## Exosome complex component RRP4 (Exosc2) in Rattus norvegicus

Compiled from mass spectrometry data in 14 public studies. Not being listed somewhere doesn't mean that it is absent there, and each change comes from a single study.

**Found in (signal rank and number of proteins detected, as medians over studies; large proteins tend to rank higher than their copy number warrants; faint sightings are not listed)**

* heart primordium	#1500 of 7200 (1 study)
* primitive heart tube	#2100 of 7100 (1 study)
* spermatids	#1700 of 4200 (1 study)
* spermatocytes	#1900 of 4300 (1 study)
* PC12 cells	#1900 of 3700 (2 studies, 1600 to 2200)
* Sertoli cells	#2100 of 4400 (1 study)
* prostate	#2100 of 3900 (1 study)
* cultured neuronal cells	#3100 of 6300 (1 study)
* R28 cells	#2600 of 4200 (1 study)
* atrial cardiomyocytes	#2700 of 4400 (1 study)
* spinal cord	#3700 of 7100 (1 study)
* INS-1E cells	#4500 of 10000 (1 study)
* testis	#3600 of 5600 (1 study)
* NR8383 cells	#4200 of 6000 (1 study)
* heart	#4500 of 6700 (1 study)
* bone marrow mesenchymal stromal cells	#4900 of 7300 (1 study)

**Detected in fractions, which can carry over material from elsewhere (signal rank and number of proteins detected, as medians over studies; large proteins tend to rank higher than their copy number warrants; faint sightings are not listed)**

* INS-1E cells, nucleus	#1800 of 9300 (1 study)

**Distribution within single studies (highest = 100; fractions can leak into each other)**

* fractions of INS-1E cells: nucleus 100, whole 20, membranes 16, cytoplasm 10

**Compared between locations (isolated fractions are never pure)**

* cytoplasm vs total lysate — Rattus norvegicus INS-1E cells — 2.4× lower (n=3)
* nucleus vs total lysate — Rattus norvegicus INS-1E cells — 4.7× higher (n=3)